**Bordetella pertussis BP0718 (Carboxyvinyl-carboxyphosphonate phosphorylmutase)**

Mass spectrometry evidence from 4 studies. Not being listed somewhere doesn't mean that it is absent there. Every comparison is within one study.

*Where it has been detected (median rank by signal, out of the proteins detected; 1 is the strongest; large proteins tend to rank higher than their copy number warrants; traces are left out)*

• cultured cells [no. 430 of 1500 (4 studies, 380 to 580)]

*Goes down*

• hfq deletion vs wild type, both in iron-depleted medium — Bordetella pertussis Tohama I cultured in Steiner-Scholte medium — quantified only in WT iron-depleted (n=4)
• iron-depleted vs iron-replete medium, hfq mutant — Bordetella pertussis Tohama I cultured in Steiner-Scholte medium — quantified only in hfq mutant iron-replete (n=4)